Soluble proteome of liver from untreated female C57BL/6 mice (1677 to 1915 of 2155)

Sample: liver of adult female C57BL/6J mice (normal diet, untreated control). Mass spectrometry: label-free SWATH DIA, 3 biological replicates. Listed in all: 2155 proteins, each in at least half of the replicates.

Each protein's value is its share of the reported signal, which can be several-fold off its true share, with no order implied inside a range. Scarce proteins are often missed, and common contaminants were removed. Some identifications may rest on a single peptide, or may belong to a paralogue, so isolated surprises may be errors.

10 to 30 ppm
Abl interactor 1 (Abi1) [Q8CBW3]; Medium-chain acyl-CoA ligase ACSF2, mitochondrial (Acsf2) [Q8VCW8]; Actin-like protein 6A (Actl6a) [Q9Z2N8]; Beta-centractin (Actr1b) [Q8R5C5]; Adipose-secreted signaling protein (Adissp) [Q9D1K7]; Afadin (Afdn) [Q9QZQ1]; AH receptor-interacting protein (Aip) [O08915]; Angiogenin (Ang) [P21570]; Annexin A1 (Anxa1) [P10107]; Aldehyde oxidase 2 (Aox2) [Q5SGK3]; Apolipoprotein M (Apom) [Q9Z1R3]; Actin-related protein 2/3 complex subunit 1A (Arpc1a) [Q9R0Q6]; Arylsulfatase G (Arsg) [Q3TYD4].
V-type proton ATPase subunit B, brain isoform (Atp6v1b2) [P62814]; Uncharacterized protein C1orf122 homolog (B1ARW8); Bile acid-CoA:amino acid N-acyltransferase (Baat) [Q91X34]; Brain acid soluble protein 1 (Basp1) [Q91XV3]; B-cell CLL/lymphoma 7 protein family member B (Bcl7b) [Q921K9]; Bridging integrator 2 (Bin2) [D3Z6Q9]; Bisphosphoglycerate mutase (Bpgm) [P15327]; Bromodomain-containing protein 4 (Brd4) [Q9ESU6]; Protein BRICK1 (Brk1) [Q91VR8]; BSD domain-containing protein 1 (Bsdc1) [Q80Y55]; Complement C4-B (C4b) [P01029]; Calpain small subunit 1 (Capns1) [O88456]; CD44 antigen (Cd44) [P15379].
Cadherin-1 (Cdh1) [P09803]; CDKN2A-interacting protein (Cdkn2aip) [Q8BI72]; Chymotrypsin-like elastase family member 1 (Cela1) [Q91X79]; Chymotrypsin-like elastase family member 2A (Cela2a) [P05208]; Centrin-2 (Cetn2) [Q9R1K9]; CGG triplet repeat-binding protein 1 (Cggbp1) [Q8BHG9]; Methylosome subunit pICln (Clns1a) [Q61189]; ATP-dependent clpX-like chaperone, mitochondrial (Clpx) [Q9JHS4]; Calponin-3 (Cnn3) [Q9DAW9]; CCR4-NOT transcription complex subunit 2 (Cnot2) [Q8C5L3]; COMM domain-containing protein 1 (Commd1) [Q8K4M5]; COMM domain-containing protein 6 (Commd6) [Q3V4B5]; COP9 signalosome complex subunit 8 (Cops8) [Q8VBV7].
Casein kinase I isoform alpha (Csnk1a1) [Q8BK63]; Casein kinase I isoform delta (Csnk1d) [Q9DC28]; Cysteine and glycine-rich protein 1 (Csrp1) [P97315]; C-terminal-binding protein 1 (Ctbp1) [O88712]; CTP synthase 1 (Ctps1) [P70698]; Cathepsin F (Ctsf) [Q9R013]; Coxsackievirus and adenovirus receptor homolog (Cxadr) [P97792]; NADH-cytochrome b5 reductase 3 (Cyb5r3) [Q9DCN2]; Cytochrome P450 3A13 (Cyp3a13) [Q64464]; Disabled homolog 2 (Dab2) [P98078]; Dystroglycan 1 (Dag1) [Q62165]; Dynactin subunit 5 (Dctn5) [Q9QZB9]; ATP-dependent RNA helicase DDX39A (Ddx39a) [Q8VDW0].
ATP-dependent RNA helicase A (Dhx9) [O70133]; Disks large homolog 1 (Dlg1) [Q811D0]; DnaJ homolog subfamily B member 2 (Dnajb2) [Q9QYI5]; DnaJ homolog subfamily B member 4 (Dnajb4) [Q9D832]; Diphthamide biosynthesis protein 3 (Dph3) [Q8K0W9]; Dihydropyrimidinase-related protein 3 (Dpysl3) [Q62188]; Cytoplasmic dynein 1 light intermediate chain 2 (Dync1li2) [Q6PDL0]; Probable RNA-binding protein EIF1AD (Eif1ad) [Q3THJ3]; Eukaryotic translation initiation factor 3 subunit B (Eif3b) [Q8JZQ9]; Eukaryotic translation initiation factor 4E (Eif4e) [P63073]; Eukaryotic translation initiation factor 4E-binding protein 1 (Eif4ebp1) [Q60876]; Eukaryotic translation initiation factor 5 (Eif5) [P59325]; ER membrane protein complex subunit 2 (Emc2) [Q9CRD2].
Exosome complex component RRP41 (Exosc4) [Q921I9]; Exosome complex component RRP45 (Exosc9) [Q9JHI7]; Fatty acid synthase (Fasn) [P19096]; Low affinity immunoglobulin gamma Fc region receptor II (Fcgr2) [P08101]; Filamin-B (Flnb) [Q80X90]; Protein FRG1 (Frg1) [P97376]; Glutamyl-tRNA(Gln) amidotransferase subunit C, mitochondrial (Gatc) [Q8CBY0]; Glucokinase regulatory protein (Gckr) [Q91X44]; Rab GDP dissociation inhibitor alpha (Gdi1) [P50396]; Rab GDP dissociation inhibitor beta (Gdi2) [Q61598]; Mannose-1-phosphate guanylyltransferase regulatory subunit alpha (Gmppa) [Q922H4]; GMP reductase 1 (Gmpr) [Q9DCZ1]; Glutathione S-transferase Mu 2 (Gstm2) [P15626].
General transcription factor IIF subunit 1 (Gtf2f1) [Q3THK3]; General transcription factor IIF subunit 2 (Gtf2f2) [Q8R0A0]; H-2 class I histocompatibility antigen, K-B alpha chain (H2-K1) [P01901]; 5'-deoxynucleotidase HDDC2 (Hddc2) [Q3SXD3]; Hepatocyte growth factor activator serine protease (Hgfac) [Q9R098]; HCLS1-binding protein 3 (Hs1bp3) [Q3TC93]; 11-beta-hydroxysteroid dehydrogenase 1 (Hsd11b1) [P50172]; Hydroxysteroid dehydrogenase-like protein 2 (Hsdl2) [Q2TPA8]; Heat shock protein HSP 90-alpha (Hsp90aa1) [P07901]; Heat shock protein beta-1 (Hspb1) [P14602]; Heat shock protein 105 kDa (Hsph1) [Q61699]; Protein HTATIP2 (Htatip2) [Q9Z2G9]; Hyaluronidase-1 (Hyal1) [Q91ZJ9].
Isocitrate dehydrogenase [NAD] subunit gamma 1, mitochondrial (Idh3g) [P70404]; Immunoglobulin kappa variable 5-48 (Igkv5-48) [P01642]; Immunoglobulin kappa chain variable 9-120 (Igkv9-120) [P01639]; Inositol monophosphatase 2 (Impa2) [Q91UZ5]; Immunoglobulin J chain (Jchain) [P01592]; Junction plakoglobin (Jup) [Q02257]; Plasma kallikrein (Klkb1) [P26262]; Ladinin-1 (Lad1) [P57016]; La-related protein 4B (Larp4b) [Q6A0A2]; Neutrophil gelatinase-associated lipocalin (Lcn2) [P11672]; Protein LSM12 (Lsm12) [Q9D0R8]; Lymphocyte-specific protein 1 (Lsp1) [P19973]; Putative RNA-binding protein Luc7-like 1 (Luc7l) [Q9CYI4].
Complex III assembly factor LYRM7 (Lyrm7) [Q9DA03]; Core histone macro-H2A.2 (Macroh2a2) [Q8CCK0]; Membrane-associated guanylate kinase, WW and PDZ domain-containing protein 1 (Magi1) [Q6RHR9]; MAP7 domain-containing protein 1 (Map7d1) [A2AJI0]; Mitogen-activated protein kinase 1 (Mapk1) [P63085]; Microtubule-associated protein tau (Mapt) [P10637]; MARCKS-related protein (Marcksl1) [P28667]; Mitochondrial antiviral-signaling protein (Mavs) [Q8VCF0]; Methyl-CpG-binding protein 2 (Mecp2) [Q9Z2D6]; Protein MEMO1 (Memo1) [Q91VH6]; Malectin (Mlec) [Q6ZQI3]; Myeloperoxidase (Mpo) [P11247]; Large ribosomal subunit protein uL13m (Mrpl13) [Q9D1P0].
Large ribosomal subunit protein mL39 (Mrpl39) [Q9JKF7]; Large ribosomal subunit protein mL40 (Mrpl40) [Q9Z2Q5]; Large ribosomal subunit protein mL46 (Mrpl46) [Q9EQI8]; Small ribosomal subunit protein mS23 (Mrps23) [Q8VE22]; Large ribosomal subunit protein mL65 (Mrps30) [Q9D0G0]; mRNA turnover protein 4 homolog (Mrto4) [Q9D0I8]; Hepatocyte growth factor-like protein (Mst1) [P26928]; Nucleosome assembly protein 1-like 1 (Nap1l1) [P28656]; Nucleosome assembly protein 1-like 4 (Nap1l4) [Q78ZA7]; Alpha-soluble NSF attachment protein (Napa) [Q9DB05]; NADH dehydrogenase [ubiquinone] 1 beta subcomplex subunit 10 (Ndufb10) [Q9DCS9]; Adaptin ear-binding coat-associated protein 1 (Necap1) [Q9CR95]; Neudesin (Nenf) [Q9CQ45].
Nicotinamide/nicotinic acid mononucleotide adenylyltransferase 1 (Nmnat1) [Q9EPA7]; Nuclear protein localization protein 4 homolog (Nploc4) [P60670]; Nucleoplasmin-3 (Npm3) [Q9CPP0]; Nuclear receptor 2C2-associated protein (Nr2c2ap) [Q3TV70]; Occludin (Ocln) [Q61146]; tRNA N6-adenosine threonylcarbamoyltransferase (Osgep) [Q8BWU5]; Oxidoreductase-like domain-containing protein 1 (Oxld1) [Q9CR10]; Serine/threonine-protein kinase OSR1 (Oxsr1) [Q6P9R2]; Ig kappa chain V-III region PC 3741/TEPC 111 (P01660); Ig gamma-2A chain C region secreted form (P01864); Polyadenylate-binding protein-interacting protein 1 (Paip1) [Q8VE62]; p21-activated protein kinase-interacting protein 1 (Pak1ip1) [Q9DCE5]; Bifunctional 3'-phosphoadenosine 5'-phosphosulfate synthase 2 (Papss2) [O88428].
PRKC apoptosis WT1 regulator protein (Pawr) [Q925B0]; Pyruvate carboxylase, mitochondrial (Pc) [Q05920]; Phosphoenolpyruvate carboxykinase, cytosolic [GTP] (Pck1) [Q9Z2V4]; Purkinje cell protein 4-like protein 1 (Pcp4l1) [Q6W8Q3]; Programmed cell death protein 6 (Pdcd6) [P12815]; Peptide deformylase, mitochondrial (Pdf) [S4R2K0]; Pyruvate dehydrogenase E1 component subunit alpha, somatic form, mitochondrial (Pdha1) [P35486]; Sister chromatid cohesion protein PDS5 homolog A (Pds5a) [Q6A026]; Peroxisomal membrane protein PEX14 (Pex14) [Q9R0A0]; Peroxisomal biogenesis factor 19 (Pex19) [Q8VCI5]; Peptidoglycan recognition protein 1 (Pglyrp1) [O88593]; Prohibitin 1 (Phb1) [P67778]; Phosphatidylinositol-binding clathrin assembly protein (Picalm) [Q7M6Y3].
Polymeric immunoglobulin receptor (Pigr) [O70570]; Membrane-associated phosphatidylinositol transfer protein 1 (Pitpnm1) [O35954]; cAMP-dependent protein kinase inhibitor gamma (Pkig) [O70139]; Pleiotropic regulator 1 (Plrg1) [Q922V4]; Plastin-3 (Pls3) [Q99K51]; Pinin (Pnn) [O35691]; Proteasome maturation protein (Pomp) [Q9CQT5]; Phosphopantothenoylcysteine decarboxylase (Ppcdc) [Q8BZB2]; Serine/threonine-protein phosphatase with EF-hands 2 (Ppef2) [O35385]; Protein phosphatase Mn(2+)-dependent 1K (Ppm1k) [Q8BXN7]; E3 ubiquitin-protein ligase PPP1R11 (Ppp1r11) [Q8K1L5]; Protein phosphatase 1 regulatory subunit 12A (Ppp1r12a) [Q9DBR7]; Protein phosphatase 1 regulatory subunit 14A (Ppp1r14a) [Q91VC7].
Calcineurin subunit B type 1 (Ppp3r1) [Q63810]; Serine/threonine-protein phosphatase 6 regulatory subunit 1 (Ppp6r1) [Q7TSI3]; 26S proteasome non-ATPase regulatory subunit 1 (Psmd1) [Q3TXS7]; 26S proteasome non-ATPase regulatory subunit 3 (Psmd3) [P14685]; Poly(U)-binding-splicing factor PUF60 (Puf60) [Q3UEB3]; Protein preY, mitochondrial (Pyurf) [Q9D1C3]; UPF0688 protein C1orf174 homolog (Q80WR5); Uncharacterized protein KIAA1143 homolog (Q8K039); UPF0690 protein C1orf52 homolog (Q9CWU4); Ras-related protein Rab-10 (Rab10) [P61027]; Ras-related protein Rab-5B (Rab5b) [P61021]; Rab-like protein 3 (Rabl3) [Q9D4V7]; Ras-related C3 botulinum toxin substrate 2 (Rac2) [Q05144].
mRNA export factor (Rae1) [Q8C570]; RNA guanine-N7 methyltransferase activating subunit (Ramac) [Q9CQY2]; RNA-binding protein 14 (Rbm14) [Q8C2Q3]; Resistin-like gamma (Retnlg) [Q8K426]; Regulator of microtubule dynamics protein 1 (Rmdn1) [Q9DCV4]; RNA-binding protein with serine-rich domain 1 (Rnps1) [Q99M28]; Large ribosomal subunit protein eL20 (Rpl18a) [P62717]; Large ribosomal subunit protein eL21 (Rpl21) [O09167]; Ribosomal protein eL22-like 1 (Rpl22l1) [Q9D7S7]; Dolichyl-diphosphooligosaccharide--protein glycosyltransferase subunit 1 (Rpn1) [Q91YQ5]; Small ribosomal subunit protein eS27 (Rps27) [Q6ZWU9]; RuvB-like 2 (Ruvbl2) [Q9WTM5]; RWD domain-containing protein 1 (Rwdd1) [Q9CQK7].
RWD domain-containing protein 4 (Rwdd4) [Q9CPR1]; Scaffold attachment factor B2 (Safb2) [Q80YR5]; Deoxynucleoside triphosphate triphosphohydrolase SAMHD1 (Samhd1) [Q60710]; Short coiled-coil protein (Scoc) [Q78YZ6]; Septin-7 (Septin7) [O55131]; Leukocyte elastase inhibitor A (Serpinb1a) [Q9D154]; Splicing factor 3A subunit 3 (Sf3a3) [Q9D554]; NAD-dependent protein deacylase sirtuin-5, mitochondrial (Sirt5) [Q8K2C6]; Probable RNA polymerase II nuclear localization protein SLC7A6OS (Slc7a6os) [Q7TPE5]; SWI/SNF-related matrix-associated actin-dependent regulator of chromatin subfamily A member 2 (Smarca2) [Q6DIC0]; SNW domain-containing protein 1 (Snw1) [Q9CSN1]; Sorting nexin-12 (Snx12) [O70493]; Sorting nexin-2 (Snx2) [Q9CWK8].
Sorting nexin-5 (Snx5) [Q9D8U8]; Spectrin alpha chain, non-erythrocytic 1 (Sptan1) [P16546]; Spectrin beta chain, non-erythrocytic 1 (Sptbn1) [Q62261]; Sulfotransferase 1A1 (Sult1a1) [P52840]; Sulfotransferase 1 family member D1 (Sult1d1) [Q3UZZ6]; Small ubiquitin-related modifier 3 (Sumo3) [Q9Z172]; Transcription elongation factor SPT5 (Supt5h) [O55201]; Translational activator of cytochrome c oxidase 1 (Taco1) [Q8K0Z7]; TAR DNA-binding protein 43 (Tardbp) [Q921F2]; Testis development-related protein (Tdrp) [Q8C5P7]; Testis-expressed protein 264 homolog (Tex264) [E9Q137]; Thymocyte nuclear protein 1 (Thyn1) [Q91YJ3]; TRAF-interacting protein with FHA domain-containing protein A (Tifa) [Q793I8].
Trinucleotide repeat-containing gene 18 protein (Tnrc18) [Q80WC3]; Torsin-1A-interacting protein 1 (Tor1aip1) [Q921T2]; Tetratricopeptide repeat protein 38 (Ttc38) [A3KMP2]; Tubulin beta-4B chain (Tubb4b) [P68372]; Twisted gastrulation protein homolog 1 (Twsg1) [Q9EP52]; Ubiquilin-1 (Ubqln1) [Q8R317]; Protein unc-119 homolog B (Unc119b) [Q8C4B4]; Deubiquitinating protein VCPIP1 (Vcpip1) [Q8CDG3]; Pantetheinase (Vnn1) [Q9Z0K8]; WASH complex subunit 2 (Washc2) [Q6PGL7]; WD repeat domain phosphoinositide-interacting protein 4 (Wdr45) [Q91VM3]; WD repeat-containing protein 5 (Wdr5) [P61965]; Protein Wfdc21 (Wfdc21) [Q8BTE6].
WAS/WASL-interacting protein family member 3 (Wipf3) [P0C7L0]; Serine/threonine-protein kinase WNK1 (Wnk1) [P83741]; Z-DNA-binding protein 1 (Zbp1) [Q9QY24]; Zinc finger CCCH domain-containing protein 4 (Zc3h4) [Q6ZPZ3]; E3 ubiquitin-protein ligase ZNRF2 (Znrf2) [Q71FD5].